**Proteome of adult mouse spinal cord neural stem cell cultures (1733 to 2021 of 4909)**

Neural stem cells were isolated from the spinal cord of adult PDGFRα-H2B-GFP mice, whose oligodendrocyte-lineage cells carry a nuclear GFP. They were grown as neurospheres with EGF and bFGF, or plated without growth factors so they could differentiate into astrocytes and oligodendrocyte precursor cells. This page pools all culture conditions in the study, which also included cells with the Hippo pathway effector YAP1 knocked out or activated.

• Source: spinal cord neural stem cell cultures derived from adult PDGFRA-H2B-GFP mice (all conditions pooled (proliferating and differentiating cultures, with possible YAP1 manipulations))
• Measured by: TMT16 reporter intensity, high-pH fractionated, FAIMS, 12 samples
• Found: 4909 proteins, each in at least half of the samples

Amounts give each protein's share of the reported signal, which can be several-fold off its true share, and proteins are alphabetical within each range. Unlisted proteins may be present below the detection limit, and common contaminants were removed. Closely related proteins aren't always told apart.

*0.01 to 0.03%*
• Aak1 AP2-associated protein kinase 1 [Q3UHJ0]
• Acbd5 Acyl-CoA-binding domain-containing protein 5 [Q5XG73]
• Adnp Activity-dependent neuroprotector homeobox protein [Q9Z103]
• Afdn Afadin [Q9QZQ1]
• Ak4 Adenylate kinase 4, mitochondrial [Q9WUR9]
• Akap9 A-kinase anchor protein 9 [Q70FJ1]
• Akr1e2 1,5-anhydro-D-fructose reductase [Q9DCT1]
• Akr7a2 Aflatoxin B1 aldehyde reductase member 2 [Q8CG76]
• Amer2 APC membrane recruitment protein 2 [Q8CCJ4]
• Anapc1 Anaphase-promoting complex subunit 1 [P53995]
• Apool MICOS complex subunit Mic27 [Q78IK4]
• Arfgef1 Brefeldin A-inhibited guanine nucleotide-exchange protein 1 [G3X9K3]
• Arfip1 Arfaptin-1 [G5E8V9]
• Atl3 Atlastin-3 [Q91YH5]
• Atox1 Copper transport protein ATOX1 [O08997]
• Blvra Biliverdin reductase A [Q9CY64]
• Braf/Raf1/Araf Serine/threonine-protein kinase B-raf [P28028]
• Btf3 Transcription factor BTF3 [Q64152]
• Ccdc47 PAT complex subunit CCDC47 [Q9D024]
• Cdk17 Cyclin-dependent kinase 17 [Q8K0D0]
• Chd2 Chromodomain-helicase-DNA-binding protein 2 [E9PZM4]
• Cirbp Cold-inducible RNA-binding protein [P60824]
• Clic4 Chloride intracellular channel protein 4 [Q9QYB1]
• Clptm1 Putative lipid scramblase CLPTM1 [Q8VBZ3]
• Cnpy3 Protein canopy homolog 3 [Q9DAU1]
• Cope Coatomer subunit epsilon [O89079]
• Copg2 Coatomer subunit gamma-2 [Q9QXK3]
• Cpd Carboxypeptidase D [O89001]
• Crnkl1 Crooked neck-like protein 1 [P63154]
• Dap3 Small ribosomal subunit protein mS29 [Q9ER88]
• Dcaf8 DDB1- and CUL4-associated factor 8 [Q8N7N5]
• Dctn4 Dynactin subunit 4 [Q8CBY8]
• Ddx10 Probable ATP-dependent RNA helicase DDX10 [Q80Y44]
• Dennd4c DENN domain-containing protein 4C [A6H8H2]
• Dhx29 ATP-dependent RNA helicase DHX29 [Q6PGC1]
• Dlgap4 Disks large-associated protein 4 [B1AZP2]
• Dnajb12 DnaJ homolog subfamily B member 12 [Q9QYI4]
• Dpf2 Zinc finger protein ubi-d4 [Q61103]
• Dtymk Thymidylate kinase [P97930]
• Eefsec Selenocysteine-specific elongation factor [Q9JHW4]
• Eif3k Eukaryotic translation initiation factor 3 subunit K [Q9DBZ5]
• Eif6 Eukaryotic translation initiation factor 6 [O55135]
• Eloa Elongin-A [Q8CB77]
• Emc10 ER membrane protein complex subunit 10 [Q3TAS6]
• Eml4 Echinoderm microtubule-associated protein-like 4 [Q3UMY5]
• Enah Protein enabled homolog [Q03173]
• Ep400 E1A-binding protein p400 [Q8CHI8]
• Ergic1 Endoplasmic reticulum-Golgi intermediate compartment protein 1 [Q9DC16]
• Erh Enhancer of rudimentary homolog [P84089]
• Exoc4 Exocyst complex component 4 [O35382]
• Far1 Fatty acyl-CoA reductase 1 [Q922J9]
• Fkbp15 FK506-binding protein 15 [Q6P9Q6]
• Fkbp9 Peptidyl-prolyl cis-trans isomerase FKBP9 [Q9Z247]
• Fth1 Ferritin heavy chain [P09528]
• G3bp2 Ras GTPase-activating protein-binding protein 2 [P97379]
• Gbf1 Golgi-specific brefeldin A-resistance guanine nucleotide exchange factor 1 [Q6DFZ1]
• Gigyf2 GRB10-interacting GYF protein 2 [Q6Y7W8]
• Gnao1 Guanine nucleotide-binding protein G(o) subunit alpha [P18872]
• Golga2 Golgin subfamily A member 2 [Q921M4]
• Gps1 COP9 signalosome complex subunit 1 [Q99LD4]
• Gtpbp4 GTP-binding protein 4 [Q99ME9]
• Heatr3 HEAT repeat-containing protein 3 [Q8BQM4]
• Inppl1 Phosphatidylinositol 3,4,5-trisphosphate 5-phosphatase 2 [Q6P549]
• Iscu Iron-sulfur cluster assembly enzyme ISCU [Q9D7P6]
• Isy1 Pre-mRNA-splicing factor ISY1 homolog [Q69ZQ2]
• Itga6 Integrin alpha-6 [Q61739]
• Kank1 KN motif and ankyrin repeat domains 1 [E9Q238]
• Kat7 Histone acetyltransferase KAT7 [Q5SVQ0]
• Kdelr1/Kdelr2 ER lumen protein-retaining receptor 1 [Q99JH8]
• Kifbp KIF-binding protein [Q6ZPU9]
• Letm1 Mitochondrial proton/calcium exchanger protein [Q9Z2I0]
• Lig3 DNA ligase 3 [P97386]
• Map3k19 Mitogen-activated protein kinase kinase kinase 19 [E9Q3S4]
• Map4k5 Mitogen-activated protein kinase kinase kinase kinase 5 [Q8BPM2]
• Mcm2 DNA replication licensing factor MCM2 [P97310]
• Mecp2 Methyl-CpG-binding protein 2 [Q9Z2D6]
• Mff Mitochondrial fission factor [Q6PCP5]
• Mif Macrophage migration inhibitory factor [P34884]
• Mix23 Protein MIX23 [Q8R3Q6]
• Mob1a/Mob1b MOB kinase activator 1A [Q921Y0]
• Mocs3 Adenylyltransferase and sulfurtransferase MOCS3 [A2BDX3]
• Mon2 Protein MON2 homolog [Q80TL7]
• Mpdz Multiple PDZ domain protein [Q8VBX6]
• Mrpl11 Large ribosomal subunit protein uL11m [Q9CQF0]
• Mrpl19 Large ribosomal subunit protein bL19m [Q9D338]
• Mrpl21 Large ribosomal subunit protein bL21m [Q9D1N9]
• Mrpl33 Large ribosomal subunit protein bL33m [Q9CQP0]
• Mrps27 Small ribosomal subunit protein mS27 [Q8BK72]
• Msi2 RNA-binding protein Musashi homolog 2 [Q920Q6]
• Msmo1 Methylsterol monooxygenase 1 [Q9CRA4]
• Mtcl3 Microtubule cross-linking factor 3 [Q6NZL0]
• Naa50 N-alpha-acetyltransferase 50 [Q6PGB6]
• Napa Alpha-soluble NSF attachment protein [Q9DB05]
• Nf1 Neurofibromin [Q04690]
• Nudt16l1 Tudor-interacting repair regulator protein [Q8VHN8]
• Nup107 Nuclear pore complex protein Nup107 [Q8BH74]
• Nup160 Nuclear pore complex protein Nup160 [Q9Z0W3]
• Nup188 Nucleoporin NUP188 [Q6ZQH8]
• Nup58 Nucleoporin p58/p45 [Q8R332]
• Nvl Nuclear valosin-containing protein-like [Q9DBY8]
• Olig1 Oligodendrocyte transcription factor 1 [Q9JKN5]
• Pdcd6 Programmed cell death protein 6 [P12815]
• Pes1 Pescadillo homolog [Q9EQ61]
• Pfdn4 Prefoldin subunit 4 [Q3UWL8]
• Phkb Phosphorylase b kinase regulatory subunit beta [Q7TSH2]
• Phlpp1 PH domain leucine-rich repeat-containing protein phosphatase 1 [Q8CHE4]
• Pigt GPI-anchor transamidase component PIGT [Q8BXQ2]
• Plpbp Pyridoxal phosphate homeostasis protein [Q9Z2Y8]
• Plpp3 Phospholipid phosphatase 3 [Q99JY8]
• Plxnb2 Plexin-B2 [B2RXS4]
• Pmpcb Mitochondrial-processing peptidase subunit beta [Q9CXT8]
• Ppan Suppressor of SWI4 1 homolog [Q91YU8]
• Ppig Peptidyl-prolyl cis-trans isomerase G [A2AR02]
• Ppil2 RING-type E3 ubiquitin-protein ligase PPIL2 [Q9D787]
• Ppt1 Palmitoyl-protein thioesterase 1 [O88531]
• Praf2 PRA1 family protein 2 [Q9JIG8]
• Prepl Prolyl endopeptidase-like [Q8C167]
• Prkar2b cAMP-dependent protein kinase type II-beta regulatory subunit [P31324]
• Prkra Interferon-inducible double-stranded RNA-dependent protein kinase activator A [Q9WTX2]
• Psmb2 Proteasome subunit beta type-2 [Q9R1P3]
• Psmb7 Proteasome subunit beta type-7 [P70195]
• Psme2 Proteasome activator complex subunit 2 [P97372]
• Ptdss1 Phosphatidylserine synthase 1 [Q99LH2]
• Ptgr3 Prostaglandin reductase-3 [Q8BGC4]
• Ptn Pleiotrophin [P63089]
• Ptpn1 Tyrosine-protein phosphatase non-receptor type 1 [P35821]
• Ptprz1 Receptor-type tyrosine-protein phosphatase zeta [B9EKR1]
• Pum3 Pumilio homolog 3 [Q8BKS9]
• Pwp1 Periodic tryptophan protein 1 homolog [Q99LL5]
• Pycr2 Pyrroline-5-carboxylate reductase 2 [Q922Q4]
• Pygm Glycogen phosphorylase, muscle form [Q9WUB3]
• Rab1b Ras-related protein Rab-1B [Q9D1G1]
• Rab3gap2 Rab3 GTPase-activating protein non-catalytic subunit [Q8BMG7]
• Rab8b Ras-related protein Rab-8B [P61028]
• Rabep1 Rab GTPase-binding effector protein 1 [O35551]
• Ralb Ras-related protein Ral-B [Q9JIW9]
• Rbm15 RNA-binding protein 15 [Q0VBL3]
• Rida 2-iminobutanoate/2-iminopropanoate deaminase [P52760]
• Rnf40 E3 ubiquitin-protein ligase BRE1B [Q3U319]
• Rprd1a Regulation of nuclear pre-mRNA domain-containing protein 1A [Q8VDS4]
• Rptor Regulatory-associated protein of mTOR [Q8K4Q0]
• Safb2 Scaffold attachment factor B2 [Q80YR5]
• Samhd1 Deoxynucleoside triphosphate triphosphohydrolase SAMHD1 [Q60710]
• Scd2/Scd3/Scd1 Stearoyl-CoA desaturase 2 [P13011]
• Sec61b Protein transport protein Sec61 subunit beta [Q9CQS8]
• Setd2 Histone-lysine N-methyltransferase SETD2 [E9Q5F9]
• Slirp SRA stem-loop-interacting RNA-binding protein, mitochondrial [Q9D8T7]
• Smad5 Mothers against decapentaplegic homolog 5 [P97454]
• Smarcad1 SWI/SNF-related matrix-associated actin-dependent regulator of chromatin subfamily A containing DEAD/H box 1 [Q04692]
• Sms Spermine synthase [P97355]
• Snx17 Sorting nexin-17 [Q8BVL3]
• Sox9/Sox8/Sox10 Transcription factor SOX-9 [Q04887]
• Spast Spastin [Q9QYY8]
• Specc1 Cytospin-B [Q5SXY1]
• Stk3 Serine/threonine-protein kinase 3 [Q9JI10]
• Strn3 Striatin-3 [Q9ERG2]
• Sugt1 Protein SGT1 homolog [Q9CX34]
• Sun2 SUN domain-containing protein 2 [Q8BJS4]
• Supt6h Transcription elongation factor SPT6 [Q62383]
• Tars2 Threonine--tRNA ligase, mitochondrial [Q3UQ84]
• Tbcb Tubulin-folding cofactor B [Q9D1E6]
• Thoc1 THO complex subunit 1 [Q8R3N6]
• Thoc5 THO complex subunit 5 homolog [Q8BKT7]
• Tle3 Transducin-like enhancer protein 3 [Q08122]
• Tma7 Translation machinery-associated protein 7 [Q8K003]
• Tmed4 Transmembrane emp24 domain-containing protein 4 [Q8R1V4]
• Tom1l2 TOM1-like protein 2 [Q5SRX1]
• Tomm34 Mitochondrial import receptor subunit TOM34 [Q9CYG7]
• Tra2a Transformer-2 protein homolog alpha [Q6PFR5]
• Trrap Transformation/transcription domain-associated protein [Q80YV3]
• Tspan6 Tetraspanin-6 [O70401]
• Tusc3 Dolichyl-diphosphooligosaccharide--protein glycosyltransferase subunit TUSC3 [Q8BTV1]
• Txlna Alpha-taxilin [Q6PAM1]
• Ubap2 Ubiquitin-associated protein 2 [Q91VX2]
• Ube2h Ubiquitin-conjugating enzyme E2 H [P62257]
• Ubfd1 Ubiquitin domain-containing protein UBFD1 [Q78JW9]
• Ubl4a Ubiquitin-like protein 4A [P21126]
• Ubqln1 Ubiquilin-1 [Q8R317]
• Uhrf2 E3 ubiquitin-protein ligase UHRF2 [Q7TMI3]
• Usp39 Ubiquitin carboxyl-terminal hydrolase 39 [Q3TIX9]
• Usp47 Ubiquitin carboxyl-terminal hydrolase 47 [Q8BY87]
• Utp18 U3 small nucleolar RNA-associated protein 18 homolog [Q5SSI6]
• Utp4 U3 small nucleolar RNA-associated protein 4 homolog [Q8R2N2]
• Utrn Utrophin [E9Q6R7]
• Washc4 WASH complex subunit 4 [Q3UMB9]
• Wdr18 WD repeat-containing protein 18 [Q4VBE8]
• Wdr33 pre-mRNA 3' end processing protein WDR33 [Q8K4P0]
• Xrcc6 X-ray repair cross-complementing protein 6 [P23475]
• Yipf5 Protein YIPF5 [Q9EQQ2]
• Zc3h14 Zinc finger CCCH domain-containing protein 14 [Q8BJ05]
• Zc3h7b Zinc finger CCCH type containing 7B [F8VPP8]
• Zranb2 Zinc finger Ran-binding domain-containing protein 2 [Q9R020]

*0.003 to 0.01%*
• Adam10 Disintegrin and metalloproteinase domain-containing protein 10 [O35598]
• Ago1/Ago3/Ago4 Protein argonaute-1 [Q8CJG1]
• Aimp2 Aminoacyl tRNA synthase complex-interacting multifunctional protein 2 [Q8R010]
• Aktip AKT-interacting protein [Q64362]
• Anapc5 Anaphase-promoting complex subunit 5 [Q8BTZ4]
• Ankmy2 Ankyrin repeat and MYND domain-containing protein 2 [Q3TPE9]
• Appl1 DCC-interacting protein 13-alpha [Q8K3H0]
• Arhgef26 Rho guanine nucleotide exchange factor 26 [D3YYY8]
• Arpc1b Actin-related protein 2/3 complex subunit 1B [Q9WV32]
• Arpc5l Actin-related protein 2/3 complex subunit 5-like protein [Q9D898]
• Atp5mj ATP synthase F(0) complex subunit j, mitochondrial [P56379]
• Atp6v1d V-type proton ATPase subunit D [P57746]
• Atp6v1g1 V-type proton ATPase subunit G 1 [Q9CR51]
• Bcas2 Pre-mRNA-splicing factor SPF27 [Q9D287]
• Cadm4 Cell adhesion molecule 4 [Q8R464]
• Cbx8 Chromobox protein homolog 8 [Q9QXV1]
• Ccdc6 Coiled-coil domain-containing protein 6 [D3YZP9]
• Ccdc93 Coiled-coil domain-containing protein 93 [Q7TQK5]
• Cdkn1b Cyclin-dependent kinase inhibitor 1B [P46414]
• Ciapin1 Anamorsin [Q8WTY4]
• Cnot3 CCR4-NOT transcription complex subunit 3 [Q8K0V4]
• Comt Catechol O-methyltransferase [O88587]
• Cpt2 Carnitine O-palmitoyltransferase 2, mitochondrial [P52825]
• Crip2 Cysteine-rich protein 2 [Q9DCT8]
• Cryzl1 Quinone oxidoreductase-like protein 1 [Q921W4]
• Cttnbp2nl CTTNBP2 N-terminal-like protein [Q99LJ0]
• Dhfr Dihydrofolate reductase [P00375]
• Dnaja3 DnaJ homolog subfamily A member 3, mitochondrial [Q99M87]
• Drg1 Developmentally-regulated GTP-binding protein 1 [P32233]
• Eif2b3 Translation initiation factor eIF2B subunit gamma [B1AUN2]
• Eif4g3 Eukaryotic translation initiation factor 4 gamma 3 [Q80XI3]
• Exoc8 Exocyst complex component 8 [Q6PGF7]
• Fahd1 Oxaloacetate tautomerase FAHD1, mitochondrial [Q8R0F8]
• Galnt2 Polypeptide N-acetylgalactosaminyltransferase 2 [Q6PB93]
• Gnl1 Guanine nucleotide-binding protein-like 1 [P36916]
• Grhpr Glyoxylate reductase/hydroxypyruvate reductase [Q91Z53]
• Hbs1l HBS1-like protein [Q69ZS7]
• Hint1 Adenosine 5'-monophosphoramidase HINT1 [P70349]
• Hs1bp3 HCLS1-binding protein 3 [Q3TC93]
• Ints3 Integrator complex subunit 3 [Q7TPD0]
• Iqgap1 Ras GTPase-activating-like protein IQGAP1 [Q9JKF1]
• Isoc1 Isochorismatase domain-containing protein 1 [Q91V64]
• Lactb Serine beta-lactamase-like protein LACTB, mitochondrial [Q9EP89]
• Lnpk Endoplasmic reticulum junction formation protein lunapark [Q7TQ95]
• Man1b1 Endoplasmic reticulum mannosyl-oligosaccharide 1,2-alpha-mannosidase [A2AJ15]
• Map2k6 Dual specificity mitogen-activated protein kinase kinase 6 [P70236]
• Mrps30 Large ribosomal subunit protein mL65 [Q9D0G0]
• Mrps5 Small ribosomal subunit protein uS5m [Q99N87]
• Mtx2 Metaxin-2 [O88441]
• Myl6 Myosin light polypeptide 6 [Q60605]
• Naa35 N-alpha-acetyltransferase 35, NatC auxiliary subunit [Q6PHQ8]
• Ndufb7 NADH dehydrogenase [ubiquinone] 1 beta subcomplex subunit 7 [Q9CR61]
• Ndufb9 NADH dehydrogenase [ubiquinone] 1 beta subcomplex subunit 9 [Q9CQJ8]
• Nfs1 Cysteine desulfurase [Q9Z1J3]
• Nt5c 5'(3')-deoxyribonucleotidase, cytosolic type [Q9JM14]
• Pacs1 Phosphofurin acidic cluster sorting protein 1 [Q8K212]
• Parva Alpha-parvin [Q9EPC1]
• Pgp Glycerol-3-phosphate phosphatase [Q8CHP8]
• Phf2 Lysine-specific demethylase PHF2 [Q9WTU0]
• Ppp2r5a Serine/threonine-protein phosphatase 2A 56 kDa regulatory subunit alpha isoform [Q6PD03]
• Rab9a Ras-related protein Rab-9A [Q9R0M6]
• Rad50 DNA repair protein RAD50 [P70388]
• Rbm12b2/Rbm12b1 RNA-binding protein 12B-B [Q66JV4]
• Rnaseh2b Ribonuclease H2 subunit B [Q80ZV0]
• Rnps1 RNA-binding protein with serine-rich domain 1 [Q99M28]
• Rprd2 Regulation of nuclear pre-mRNA domain-containing protein 2 [Q6NXI6]
• Rps21 Small ribosomal subunit protein eS21 [Q9CQR2]
• Rps23 Small ribosomal subunit protein uS12 [P62267]
• Selenof Selenoprotein F [Q9ERR7]
• Sh3bgrl Adapter Sh3bgrl [Q9JJU8]
• Slc16a1 Monocarboxylate transporter 1 [P53986]
• Smarcb1 SWI/SNF-related matrix-associated actin-dependent regulator of chromatin subfamily B member 1 [Q9Z0H3]
• Smpd4 Sphingomyelin phosphodiesterase 4 [Q6ZPR5]
• Snrpd3 Small nuclear ribonucleoprotein Sm D3 [P62320]
• Snrpg Small nuclear ribonucleoprotein G [P62309]
• Srgap3 SLIT-ROBO Rho GTPase-activating protein 3 [Q812A2]
• Stub1 E3 ubiquitin-protein ligase CHIP [Q9WUD1]
• Tcf4/Tcf12 Transcription factor 4 [Q60722]
• Tdrd7 Tudor domain-containing protein 7 [Q8K1H1]
• Thumpd3 tRNA (guanine(6)-N(2))-methyltransferase THUMP3 [P97770]
• Tmcc3 Transmembrane and coiled-coil domain protein 3 [Q8R310]
• Top2a DNA topoisomerase 2-alpha [Q01320]
• Trmt1l tRNA (guanine(27)-N(2))-dimethyltransferase [A2RSY6]
• Trps1 Zinc finger transcription factor Trps1 [Q925H1]
• Twf2 Twinfilin-2 [Q9Z0P5]
• Ube2o (E3-independent) E2 ubiquitin-conjugating enzyme UBE2O [Q6ZPJ3]
• Ubr2 E3 ubiquitin-protein ligase UBR2 [Q6WKZ8]
• Ufl1 E3 UFM1-protein ligase 1 [Q8CCJ3]
• Usp10 Ubiquitin carboxyl-terminal hydrolase 10 [P52479]
• Usp8 Ubiquitin carboxyl-terminal hydrolase 8 [Q80U87]
• Vangl2 Vang-like protein 2 [Q91ZD4]
• Vars2 Valine--tRNA ligase, mitochondrial [Q3U2A8]
• Vps28 Vacuolar protein sorting-associated protein 28 homolog [Q9D1C8]
• Vps39 Vam6/Vps39-like protein [Q8R5L3]
• Wdfy3 WD repeat and FYVE domain-containing protein 3 [Q6VNB8]
• Zc3h4 Zinc finger CCCH domain-containing protein 4 [Q6ZPZ3]
• Zdhhc17 Palmitoyltransferase ZDHHC17 [Q80TN5]